**ZEAMMB73_Zm00001d033468, Lactoylglutathione lyase / glyoxalase I family protein in Zea mays [B4FJM6]**

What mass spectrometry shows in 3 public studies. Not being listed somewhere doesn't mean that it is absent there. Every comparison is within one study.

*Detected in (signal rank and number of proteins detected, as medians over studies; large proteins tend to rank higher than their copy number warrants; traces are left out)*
  leaf (Zea mays with Bipolaris maydis)  #190 of 680 (1 study)

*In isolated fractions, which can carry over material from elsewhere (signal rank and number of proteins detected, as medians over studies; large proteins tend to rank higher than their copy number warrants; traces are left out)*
  root, soluble fraction  #290 of 1100 (1 study)

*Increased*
  RuBisCO-depleted leaf extracts of maize inbred B73; drought (10 days) vs well-watered, in inbred B73: 3.7× (n=3)